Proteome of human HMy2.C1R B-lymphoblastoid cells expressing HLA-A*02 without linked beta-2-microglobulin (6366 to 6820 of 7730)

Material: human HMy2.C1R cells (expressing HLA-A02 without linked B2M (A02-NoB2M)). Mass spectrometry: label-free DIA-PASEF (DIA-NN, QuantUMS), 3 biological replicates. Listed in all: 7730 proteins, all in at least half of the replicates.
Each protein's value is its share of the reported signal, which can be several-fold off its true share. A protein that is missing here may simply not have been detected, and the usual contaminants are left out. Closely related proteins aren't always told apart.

rank	symbol	abundance (ppm)	found_in
6366	NAB2	9.7	3/3
6367	JAK2	9.7	3/3
6368	USP38	9.7	3/3
6369	CENPE	9.7	3/3
6370	BAD	9.6	3/3
6371	UGCG	9.6	3/3
6372	ZNF770	9.6	3/3
6373	SHPRH	9.6	3/3
6374	POLM	9.6	3/3
6375	MED31	9.6	3/3
6376	USP4	9.6	3/3
6377	BTG1	9.6	3/3
6378	PHF19	9.6	3/3
6379	DGKZ	9.6	3/3
6380	OTUD5	9.6	3/3
6381	PRR11	9.6	3/3
6382	ASB1	9.5	3/3
6383	RHBDF2	9.5	3/3
6384	TRAF3	9.5	3/3
6385	TMEM143	9.5	3/3
6386	ZBED4	9.5	3/3
6387	NAA40	9.5	3/3
6388	MAD2L1BP	9.5	3/3
6389	ZFYVE26	9.5	3/3
6390	SNAPC1	9.5	3/3
6391	SUPT7L	9.5	3/3
6392	WDR83	9.5	3/3
6393	MKNK1	9.5	3/3
6394	CENATAC	9.5	3/3
6395	SSH1	9.5	3/3
6396	CDC20	9.5	3/3
6397	PLCB2	9.5	3/3
6398	CTDNEP1	9.5	3/3
6399	RHOXF1P3	9.5	3/3
6400	RAD51C	9.5	3/3
6401	NPAT	9.4	3/3
6402	EXOG	9.4	3/3
6403	TRIM26	9.4	3/3
6404	MPND	9.4	3/3
6405	TRIOBP	9.4	3/3
6406	NECAP1	9.4	3/3
6407	HERC3	9.4	3/3
6408	FIRRM	9.4	3/3
6409	TRPM7	9.4	3/3
6410	ARHGAP11A	9.4	3/3
6411	CDKN2B	9.4	3/3
6412	ARAP2	9.4	3/3
6413	RASGRP2	9.4	3/3
6414	STAP1	9.4	3/3
6415	SLC7A6	9.4	3/3
6416	SLC9A1	9.4	3/3
6417	RALGAPA2	9.4	3/3
6418	MAFG	9.3	3/3
6419	ST6GALNAC4	9.3	3/3
6420	DNAJC16	9.3	3/3
6421	USP18	9.3	3/3
6422	GALNT10	9.3	3/3
6423	TSPAN3	9.3	3/3
6424	IFT172	9.3	3/3
6425	MED26	9.3	3/3
6426	TCF12	9.3	3/3
6427	NDOR1	9.3	3/3
6428	SCAPER	9.3	2/3
6429	CRTC1	9.3	3/3
6430	SDHAF3	9.3	3/3
6431	TMEM186	9.2	3/3
6432	HLA-DOB	9.2	3/3
6433	ZDHHC5	9.2	3/3
6434	BLTP2	9.2	3/3
6435	RBL1	9.2	3/3
6436	ITPKA	9.2	3/3
6437	SS18L1	9.2	3/3
6438	MMACHC	9.2	3/3
6439	DMAC2L	9.2	3/3
6440	EIF4EBP2	9.2	3/3
6441	KLHL12	9.2	3/3
6442	CLASRP	9.2	3/3
6443	RHBDD3	9.2	3/3
6444	LRRC28	9.2	3/3
6445	KANSL1	9.2	3/3
6446	PRR12	9.2	3/3
6447	MAGI1	9.2	2/3
6448	FBXO46	9.2	3/3
6449	AMACR	9.2	3/3
6450	B4GALT7	9.2	3/3
6451	KAT2A	9.1	3/3
6452	CBX6	9.1	3/3
6453	CMPK2	9.1	3/3
6454	DUS4L	9.1	3/3
6455	ABHD16A	9.1	3/3
6456	BAZ1A	9.1	3/3
6457	TADA2B	9.1	3/3
6458	TMEM63A	9.1	3/3
6459	PPT2	9.1	3/3
6460	TYSND1	9.1	3/3
6461	MYO9A	9.1	3/3
6462	MYSM1	9.1	3/3
6463	UBOX5	9.1	3/3
6464	GMEB2	9.1	3/3
6465	NSD1	9.1	3/3
6466	KIF20B	9.1	3/3
6467	ECD	9	3/3
6468	CCNE1	9	3/3
6469	AIRIM	9	3/3
6470	ZNF462	9	3/3
6471	KMT2C	9	3/3
6472	KIF20A	9	3/3
6473	SFT2D2	9	3/3
6474	KPTN	9	3/3
6475	RIC8B	9	3/3
6476	DMXL2	9	3/3
6477	ST3GAL2	9	3/3
6478	TBC1D31	9	3/3
6479	TRAPPC14	9	3/3
6480	CPEB4	9	3/3
6481	STARD4	9	3/3
6482	BUB1	8.9	3/3
6483	Mgu	8.9	3/3
6484	SETMAR	8.9	3/3
6485	PDE4DIP	8.9	3/3
6486	MAP4K2	8.9	3/3
6487	RMI1	8.9	3/3
6488	SKP2	8.9	3/3
6489	HELB	8.9	3/3
6490	SNX30	8.9	3/3
6491	TCAF1	8.9	3/3
6492	RBM18	8.9	3/3
6493	IL18R1	8.9	3/3
6494	PGGHG	8.9	3/3
6495	HDAC4	8.8	3/3
6496	FAIM	8.8	3/3
6497	STYX	8.8	3/3
6498	SIRT7	8.8	3/3
6499	FAM111A	8.8	3/3
6500	ESCO1	8.8	3/3
6501	CYP7B1	8.8	3/3
6502	ASPM	8.8	3/3
6503	SHROOM1	8.8	3/3
6504	STK35	8.8	3/3
6505	WRN	8.8	3/3
6506	LYSMD1	8.8	3/3
6507	SH3BP5L	8.8	3/3
6508	RBM23	8.8	3/3
6509	NXT2	8.8	3/3
6510	CASP1	8.8	3/3
6511	DMAC2	8.8	3/3
6512	FBXO5	8.7	3/3
6513	CENPP	8.7	3/3
6514	PDE4A	8.7	3/3
6515	LATS1	8.7	3/3
6516	KIF18B	8.7	3/3
6517	KDELR3	8.7	2/3
6518	CD27	8.7	3/3
6519	GBA2	8.7	3/3
6520	STAP2	8.7	3/3
6521	ZNF865	8.7	3/3
6522	MKRN1	8.7	3/3
6523	KLHL2	8.6	3/3
6524	KNL1	8.6	3/3
6525	SPPL2B	8.6	3/3
6526	GORAB	8.6	3/3
6527	ICE2	8.6	3/3
6528	DOT1L	8.6	3/3
6529	RIGI	8.6	3/3
6530	PTPN12	8.6	3/3
6531	QSOX1	8.6	3/3
6532	ATP7A	8.6	3/3
6533	RNF11	8.6	3/3
6534	RBM15B	8.6	3/3
6535	MCC	8.6	3/3
6536	TANC2	8.6	3/3
6537	LMBR1	8.6	3/3
6538	SLC26A6	8.6	3/3
6539	VGLL4	8.6	3/3
6540	SEMA4D	8.6	3/3
6541	TMTC3	8.6	3/3
6542	ZDHHC3	8.6	3/3
6543	FBXW4	8.6	3/3
6544	HOMEZ	8.6	3/3
6545	SLC38A7	8.5	3/3
6546	KDM8	8.5	3/3
6547	CHPT1	8.5	3/3
6548	PPP1R9A	8.5	3/3
6549	BRPF1	8.5	3/3
6550	LGALS8	8.5	3/3
6551	MROH1	8.5	3/3
6552	CCNB2	8.5	3/3
6553	GNAQ	8.5	3/3
6554	NABP2	8.5	3/3
6555	ZNF292	8.5	3/3
6556	PLEKHM2	8.5	3/3
6557	SLC11A2	8.5	3/3
6558	RANGRF	8.5	3/3
6559	ARHGAP12	8.5	3/3
6560	NAB1	8.5	3/3
6561	SLC25A44	8.5	3/3
6562	DHDDS	8.5	3/3
6563	BLTP3B	8.5	3/3
6564	IRF9	8.5	3/3
6565	FHIT	8.5	3/3
6566	IFT140	8.5	3/3
6567	HENMT1	8.4	3/3
6568	SUV39H2	8.4	3/3
6569	ZNF267	8.4	3/3
6570	KMT5A	8.4	3/3
6571	ADNP2	8.4	3/3
6572	AUH	8.4	3/3
6573	ATN1	8.4	3/3
6574	MLX	8.4	3/3
6575	FBXL15	8.4	3/3
6576	GLRX2	8.4	3/3
6577	CDC7	8.4	3/3
6578	GDAP1	8.4	3/3
6579	EXD2	8.3	3/3
6580	KLHL26	8.3	3/3
6581	SREBF2	8.3	3/3
6582	GPSM1	8.3	3/3
6583	AASDH	8.3	3/3
6584	NCBP2AS2	8.3	3/3
6585	DPH7	8.3	3/3
6586	NFIL3	8.3	3/3
6587	TMEM219	8.3	3/3
6588	SYN1	8.3	3/3
6589	FBXL19	8.3	3/3
6590	SSBP2	8.3	3/3
6591	MON1A	8.3	3/3
6592	VAMP1	8.3	3/3
6593	APPBP2	8.3	3/3
6594	RBFA	8.3	3/3
6595	NEO1	8.3	3/3
6596	HNRNPCL3/HNRNPCL4	8.3	3/3
6597	SP4	8.3	3/3
6598	EDEM1	8.2	3/3
6599	TMEM237	8.2	3/3
6600	ESAM	8.2	3/3
6601	ATXN7L3	8.2	3/3
6602	TEP1	8.2	3/3
6603	PATZ1	8.2	3/3
6604	CEP76	8.2	3/3
6605	SHARPIN	8.2	3/3
6606	IL4I1	8.2	3/3
6607	SPECC1	8.2	3/3
6608	AKTIP	8.2	3/3
6609	RCHY1	8.2	3/3
6610	CBR3	8.2	2/3
6611	FAM161A	8.2	3/3
6612	HIVEP2	8.2	3/3
6613	ZNHIT3	8.2	3/3
6614	OIP5	8.2	3/3
6615	NFX1	8.2	3/3
6616	SCAI	8.1	3/3
6617	ARHGAP26	8.1	3/3
6618	SLC39A6	8.1	3/3
6619	ADAP1	8.1	3/3
6620	RHBDD1	8.1	3/3
6621	COX16	8.1	3/3
6622	GIMAP6	8.1	3/3
6623	CABLES2	8.1	3/3
6624	ZNF516	8.1	3/3
6625	DESI2	8.1	3/3
6626	USP1	8.1	3/3
6627	OSBP2	8.1	2/3
6628	AFF4	8.1	3/3
6629	KANSL2	8.1	3/3
6630	SIPA1L3	8.1	3/3
6631	NR1H2	8.1	3/3
6632	PLPP6	8	3/3
6633	SPATA13	8	3/3
6634	ATP2B3	8	3/3
6635	MED13	8	3/3
6636	UNC13D	8	3/3
6637	NPL	8	3/3
6638	CTNNBIP1	8	3/3
6639	TAB3	8	3/3
6640	DIAPH3	8	3/3
6641	SNX24	8	3/3
6642	CHD7	8	3/3
6643	EEF1AKMT2	8	3/3
6644	DDX11L8	8	3/3
6645	PAFAH2	8	3/3
6646	NEURL4	8	3/3
6647	CUL7	8	3/3
6648	CDC42EP3	7.9	3/3
6649	LHPP	7.9	3/3
6650	SNRNP25	7.9	3/3
6651	YJU2B	7.9	3/3
6652	KHK	7.9	3/3
6653	SLC25A23	7.9	3/3
6654	FBXO3	7.9	3/3
6655	IRF7	7.8	3/3
6656	ZNF689	7.8	3/3
6657	ITPKC	7.8	3/3
6658	FMC1	7.8	3/3
6659	MPRIP	7.8	3/3
6660	ZNF280D	7.8	3/3
6661	VPS13B	7.8	3/3
6662	WHR1	7.8	3/3
6663	ARSB	7.8	3/3
6664	PYGO2	7.8	3/3
6665	NSD3	7.8	3/3
6666	SYNJ1	7.8	3/3
6667	ZDHHC7	7.8	3/3
6668	ZNF277	7.8	3/3
6669	PRXL2C	7.8	3/3
6670	MARK4	7.8	3/3
6671	ZFX	7.8	3/3
6672	TP53I11	7.7	3/3
6673	CD247	7.7	3/3
6674	CNOT6	7.7	3/3
6675	OGFOD3	7.7	3/3
6676	MBIP	7.7	3/3
6677	ARL6	7.7	3/3
6678	FCHO2	7.7	2/3
6679	RPS6KC1	7.7	3/3
6680	TMEM59	7.7	3/3
6681	MTHFSD	7.7	3/3
6682	PCGF1	7.7	3/3
6683	MYBL2	7.7	3/3
6684	USP12	7.7	3/3
6685	TICRR	7.7	3/3
6686	PLA2G4A	7.7	3/3
6687	CEP72	7.7	3/3
6688	RMDN2	7.7	3/3
6689	ALOX5	7.7	3/3
6690	MAPDA	7.7	3/3
6691	THBS1	7.7	3/3
6692	ZNF740	7.7	3/3
6693	IGSF3	7.7	3/3
6694	CASKIN2	7.7	3/3
6695	NEU1	7.7	3/3
6696	ARHGEF40	7.7	3/3
6697	DNAJC25	7.7	3/3
6698	BTBD1	7.6	3/3
6699	DAG1	7.6	3/3
6700	FADS1	7.6	3/3
6701	CDNF	7.6	3/3
6702	SLC29A2	7.6	3/3
6703	SSH2	7.6	3/3
6704	TXNDC11	7.6	3/3
6705	SLC20A1	7.6	3/3
6706	TYW5	7.6	3/3
6707	E4F1	7.6	3/3
6708	IFT20	7.6	3/3
6709	PKN2	7.6	3/3
6710	RECQL4	7.6	3/3
6711	ZNF691	7.6	3/3
6712	THTPA	7.6	3/3
6713	DNLZ	7.6	3/3
6714	MAML2	7.6	3/3
6715	USP32	7.6	3/3
6716	ZMIZ2	7.5	3/3
6717	SULF2	7.5	3/3
6718	DSG2	7.5	3/3
6719	ILRUN	7.5	3/3
6720	IL2RB	7.5	3/3
6721	ZDHHC21	7.5	3/3
6722	PPP1R35	7.5	3/3
6723	COCH	7.5	3/3
6724	UBE2J2	7.5	3/3
6725	ZEB2	7.5	3/3
6726	ERCC5	7.5	3/3
6727	GPBP1	7.5	3/3
6728	GLCE	7.5	3/3
6729	SGO2	7.5	3/3
6730	KDM4A	7.5	3/3
6731	IRF1	7.5	3/3
6732	DOCK10	7.4	3/3
6733	TBC1D20	7.4	3/3
6734	ARL6IP6	7.4	3/3
6735	CDK5RAP2	7.4	3/3
6736	LIX1L	7.4	3/3
6737	B3GNTL1	7.4	3/3
6738	THAP4	7.4	3/3
6739	PRKAB2	7.4	3/3
6740	PRR14	7.4	3/3
6741	SLC12A4	7.4	3/3
6742	JRKL	7.4	3/3
6743	LGMN	7.4	3/3
6744	DENND4B	7.4	3/3
6745	CLEC17A	7.4	3/3
6746	MAGEA3	7.4	3/3
6747	TCHP	7.4	3/3
6748	NRDE2	7.4	3/3
6749	DNAJC30	7.4	3/3
6750	RNF146	7.4	3/3
6751	SLC35D1	7.4	3/3
6752	BAIAP2	7.4	3/3
6753	RAB30	7.4	3/3
6754	CASTOR2	7.4	3/3
6755	BCL9L	7.4	3/3
6756	SPATA20	7.4	3/3
6757	L3MBTL2	7.3	3/3
6758	TFE3	7.3	3/3
6759	AFMID	7.3	3/3
6760	GNPTG	7.3	3/3
6761	CENPT	7.3	3/3
6762	DOLK	7.3	3/3
6763	SIRPA	7.3	3/3
6764	PLEKHG2	7.3	3/3
6765	R3HDM2	7.3	3/3
6766	C1GALT1	7.3	3/3
6767	IFT122	7.3	3/3
6768	NFIA	7.3	2/3
6769	FBXO33	7.3	3/3
6770	RASSF1	7.3	3/3
6771	C9orf40	7.3	3/3
6772	NUFIP1	7.3	3/3
6773	GSTT1	7.3	3/3
6774	CEP164	7.3	3/3
6775	HYCC1	7.3	3/3
6776	STXBP5	7.3	3/3
6777	RNF5	7.2	3/3
6778	CFL2	7.2	3/3
6779	ANK2	7.2	3/3
6780	NIBAN2	7.2	3/3
6781	TTPAL	7.2	3/3
6782	CCDC106	7.2	3/3
6783	GANC	7.2	3/3
6784	JUP	7.2	3/3
6785	UBE3D	7.2	3/3
6786	APPL2	7.2	3/3
6787	NAT9	7.2	3/3
6788	CTC1	7.2	3/3
6789	MFHAS1	7.2	3/3
6790	ZER1	7.2	3/3
6791	ATG13	7.2	3/3
6792	CARD8	7.2	3/3
6793	CARNMT1	7.2	3/3
6794	CPNE7	7.2	3/3
6795	TMEM177	7.2	3/3
6796	AHCYL2	7.2	3/3
6797	ATRN	7.2	3/3
6798	PRADC1	7.2	3/3
6799	GGNBP2	7.2	3/3
6800	STK17A	7.1	3/3
6801	ZNF121	7.1	3/3
6802	ANKRD13D	7.1	3/3
6803	AMMECR1	7.1	3/3
6804	FBXO28	7.1	3/3
6805	TMEM102	7.1	3/3
6806	SARDH	7.1	3/3
6807	MTERF1	7.1	3/3
6808	NUDT18	7.1	3/3
6809	AKAP11	7.1	3/3
6810	ALKBH3	7.1	3/3
6811	ZNG1C/ZNG1E	7	3/3
6812	UBAC2	7	3/3
6813	UBL3	7	3/3
6814	PFKFB4	7	3/3
6815	SLC25A51/SLC25A52	7	3/3
6816	IFI44	7	3/3
6817	DGKQ	7	3/3
6818	PLEKHH3	7	3/3
6819	PANX1	7	3/3
6820	TRIM59	7	3/3